**Bos taurus DDX42 RNA helicase**

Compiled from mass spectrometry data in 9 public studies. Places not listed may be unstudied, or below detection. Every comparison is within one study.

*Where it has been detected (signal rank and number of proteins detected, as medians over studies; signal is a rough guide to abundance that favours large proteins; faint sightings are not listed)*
- testis [rank 1400 of 4400 (1 study)]
- blastocyst [rank 1300 of 2300 (1 study)]
- arcuate nucleus [rank 1900 of 4300 (1 study)]
- submandibular gland [rank 1600 of 3100 (1 study)]
- kidney [rank 2200 of 5200 (1 study)]
- anterior pituitary [rank 1900 of 3800 (1 study)]
- MDBK cells [rank 1800 of 3100 (1 study)]
- MDBK cells (Bos taurus with Caprine alphaherpesvirus 1) [rank 1800 of 3100 (1 study)]
- myoblasts [rank 2300 of 4800 (1 study)]
- rumen epithelium [rank 1800 of 3000 (1 study)]